**Ubiquitin carboxyl-terminal hydrolase (Usp5) in Rattus norvegicus**

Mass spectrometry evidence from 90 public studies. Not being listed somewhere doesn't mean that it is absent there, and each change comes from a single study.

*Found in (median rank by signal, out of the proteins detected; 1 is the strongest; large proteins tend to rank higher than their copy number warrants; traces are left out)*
- RCS cells | rank 120 of 3400 (1 study)
- cortical neurons | rank 130 of 3300 (2 studies, 110 to 150)
- oligodendrocyte precursor cells | rank 160 of 3400 (1 study)
- visual cortex | rank 140 of 1900 (1 study)
- trigeminal ganglion | rank 250 of 4800 (1 study)
- cultured neuronal cells | rank 300 of 6300 (1 study)
- spermatocytes | rank 250 of 4300 (1 study)
- ovary | rank 190 of 2400 (1 study)
- cerebellar white matter | rank 310 of 4900 (1 study)
- spermatids | rank 290 of 4200 (1 study)
- nucleus accumbens | rank 350 of 5900 (2 studies, 240 to 460)
- cardiac fibroblasts | rank 240 of 2800 (1 study)
- neurointermediate lobe of pituitary | rank 420 of 7400 (2 studies, 380 to 460)
- medial amygdala | rank 330 of 4500 (1 study)
- NR8383 cells | rank 400 of 6000 (1 study)
- hippocampus | rank 350 of 4600 (8 studies, middle half 300 to 410)
- heart primordium | rank 450 of 7200 (1 study)
- cerebellum molecular layer | rank 390 of 5100 (1 study)
- primitive heart tube | rank 460 of 7100 (1 study)
- INS-1 cells | rank 400 of 5000 (1 study)
- thymus | rank 350 of 3800 (1 study)
- Sertoli cells | rank 380 of 4400 (1 study)
- neocortex | rank 350 of 3300 (1 study)
- right atrium | rank 480 of 5700 (1 study)
- frontal cortex | rank 490 of 5800 (2 studies, 380 to 600)
- left atrium | rank 500 of 5600 (1 study)
- brain | rank 380 of 3300 (5 studies, 160 to 1100)
- cerebral cortex | rank 420 of 3900 (1 study)
- left ventricle | rank 520 of 5400 (1 study)
- testis | rank 480 of 4400 (2 studies, 410 to 540)
- cerebrospinal fluid | rank 230 of 990 (1 study)
- cochlea | rank 330 of 2000 (1 study)
- medial prefrontal cortex | rank 510 of 4500 (1 study)
- right ventricle | rank 560 of 5300 (1 study)
- PC12 cells | rank 480 of 3700 (2 studies, 160 to 800)
- cardiomyocyte-neuron co-culture | rank 400 of 2500 (1 study)
- INS-1E cells | rank 640 of 6300 (2 studies, 270 to 1000)
- R28 cells | rank 550 of 4200 (1 study)
- spinal dorsal horn | rank 350 of 1700 (1 study)
- prostate | rank 560 of 3900 (1 study)
- astrocytes | rank 430 of 2200 (2 studies, 380 to 480)
- ependymal cells | rank 310 of 1100 (1 study)
- cardiomyocytes | rank 570 of 3500 (2 studies, 290 to 850)
- spinal cord | rank 840 of 6700 (2 studies, 420 to 1300)
- kidney | rank 820 of 6200 (4 studies, 510 to 1300)
- heart | rank 690 of 4300 (8 studies, middle half 640 to 750)
- heart left ventricle | rank 720 of 3300 (4 studies, 530 to 970)
- lung | rank 1100 of 7600 (2 studies, 890 to 1300)
- skeletal muscle | rank 780 of 3400 (1 study)
- liver | rank 790 of 3500 (9 studies, middle half 680 to 1200)
- submandibular gland | rank 960 of 4700 (1 study)
- urine | rank 630 of 1900 (1 study)
- colon | rank 670 of 1800 (1 study)
- C6 cells | rank 460 of 770 (1 study)
- bone marrow mesenchymal stromal cells | rank 1400 of 7300 (1 study)
- liver microtissues | rank 520 of 880 (1 study)
- atrial cardiomyocytes | rank 1200 of 4400 (1 study)
- glomerulus | rank 1700 of 6200 (1 study)
- bronchoalveolar lavage fluid | rank 730 of 1100 (1 study)
- blood | rank 820 of 1400 (1 study)
- primary hepatocytes | rank 1100 of 2200 (1 study)
- kidney tubules | rank 1900 of 5900 (1 study)

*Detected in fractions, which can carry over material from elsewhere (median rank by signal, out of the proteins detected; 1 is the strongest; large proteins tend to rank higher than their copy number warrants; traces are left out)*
- hippocampus, synaptoneurosomes | rank 190 of 3800 (1 study)
- cultured neuronal cells, culture medium | rank 220 of 2900 (1 study)
- frontal cortex, synaptosomes | rank 510 of 6700 (1 study)
- INS-1E cells, cytoplasm | rank 540 of 6800 (1 study)
- striatum, membranes | rank 360 of 2400 (1 study)
- hippocampus, synaptosomes | rank 360 of 2100 (1 study)
- right ventricle, mitochondria | rank 650 of 2500 (1 study)
- L6 myoblasts, membranes | rank 1400 of 6200 (1 study)

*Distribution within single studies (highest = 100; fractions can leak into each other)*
- brain 100, testis 81, kidney 52, liver 41
- fractions of INS-1E cells: cytoplasm 100, whole 37, nucleus 2, membranes 1

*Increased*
- membrane-enriched fraction of rat L6 myoblast cell line differentiated into myotubes; 3 days of differentiation vs undifferentiated myoblasts: 1.6x (n=3)
- membrane-enriched fraction of rat L6 myoblast cell line differentiated into myotubes; 7-day myotubes vs undifferentiated myoblasts: 1.9x (n=3)

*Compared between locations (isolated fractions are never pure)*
- Rattus norvegicus; brain vs liver: 2.3x higher (n=3)
- femoral bone tissue of rats; defect callus with scaffold vs contralateral bone, diabetic rats, 21 days: 1.3x lower (n=4)
- Rattus norvegicus INS-1E cells; cytoplasm vs total lysate: 2x higher (n=3)
- Rattus norvegicus INS-1E cells; membrane fraction vs total lysate: 35x lower (n=3)
- Rattus norvegicus INS-1E cells; nucleus vs total lysate: 17x lower (n=3)
- Rattus norvegicus; testis vs liver: 1.8x higher (n=3)

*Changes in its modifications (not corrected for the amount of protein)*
- S783 phosphorylation (D3ZVQ0): rat cardiac cells in an in vitro model of myocardial hypertrophy and fibrosis; myocardial hypertrophy and fibrosis model vs control: 1.8x lower (n=3)
- S783 phosphorylation (D3ZVQ0): differentiated rat L6 myotubes; hyperosmotic stress vs untreated: 2.8x higher (n=3)